Title: Oryctolagus cuniculus SAR1A (Secretion associated Ras related GTPase 1A) [G1SM05]

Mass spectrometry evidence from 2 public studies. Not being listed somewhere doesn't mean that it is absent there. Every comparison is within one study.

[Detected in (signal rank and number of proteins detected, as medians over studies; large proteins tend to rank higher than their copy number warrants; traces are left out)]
- liver (Oryctolagus cuniculus with Rabbit haemorrhagic disease virus); #540 of 1200 (1 study)
- heart left ventricle; #1100 of 4300 (1 study)
- liver; #610 of 1100 (1 study)